Title: ATPC, ATP synthase subunit gamma, mitochondrial, Arabidopsis thaliana

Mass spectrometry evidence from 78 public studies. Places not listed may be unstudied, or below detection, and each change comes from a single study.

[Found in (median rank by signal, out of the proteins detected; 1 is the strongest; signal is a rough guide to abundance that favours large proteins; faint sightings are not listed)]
root; #180 of 4800 (7 studies, 77 to 420)
leaf trichomes; #89 of 940 (1 study)
cultured cells; #200 of 3500 (3 studies, 180 to 400)
cell suspension culture; #390 of 4800 (1 study)
seed; #340 of 1400 (3 studies, 320 to 770)
seedling; #600 of 3800 (21 studies, middle half 440 to 820)
shoot; #640 of 4400 (5 studies, 370 to 800)
leaf; #500 of 2500 (15 studies, middle half 400 to 650)
whole plant; #700 of 4600 (5 studies, 410 to 1300)
rosette; #520 of 2500 (5 studies, 360 to 1300)
leaf epidermis; #680 of 3700 (1 study)
leaf epidermis (Arabidopsis thaliana with Fusarium graminearum); #790 of 3600 (1 study)
dry seed; #750 of 2800 (1 study)
seedling (Arabidopsis thaliana with Actinacidiphila bryophytorum); #700 of 2400 (1 study)
seedling (Arabidopsis thaliana with Actinacidiphila cocklensis); #760 of 2400 (1 study)
mature pollen; #1400 of 3700 (1 study)
embryo; #1100 of 1900 (1 study)

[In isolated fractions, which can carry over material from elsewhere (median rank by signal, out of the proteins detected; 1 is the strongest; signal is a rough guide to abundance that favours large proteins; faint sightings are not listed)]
root, plasma membrane; #37 of 4800 (1 study)
pollen, mitochondria; #16 of 880 (1 study)
chloroplasts; #130 of 3700 (1 study)
seed, polysomes; #340 of 5300 (1 study)
leaf, thylakoid BN-PAGE band 3; #110 of 380 (1 study)
leaf, thylakoid membranes; #240 of 1500 (2 studies, 170 to 310)
seed, monosomes; #600 of 6300 (1 study)
leaf, membranes; #460 of 2600 (1 study)
inflorescence, nuclei-enriched extract; #520 of 3200 (1 study)
leaf, cell wall; #450 of 2300 (1 study)
hypocotyl, cytosol; #570 of 2900 (1 study)
shoot, thylakoids; #600 of 2600 (1 study)
cell suspension culture, soluble fraction; #1200 of 6000 (1 study)

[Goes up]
cold (5 °C, 7 days) in the dark vs 20 °C at standard light, both with dexamethasone, in leaves of hydroponically grown Arabidopsis thaliana plants carrying dexamethasone-inducible Agrobacterium ipt (DEX:IPT): 1.8-fold
pNHP1 line vs wild type, in leaves of 28-day-old Arabidopsis thaliana plants: 1.8-fold (n=3)
pNHP2 line vs wild type, in leaves of 28-day-old Arabidopsis thaliana plants: 1.9-fold (n=3)
imbibed (48 h) vs after-ripened seeds, monosomal fraction, in seeds of Arabidopsis thaliana accession Cvi-0: 1.8-fold (n=3)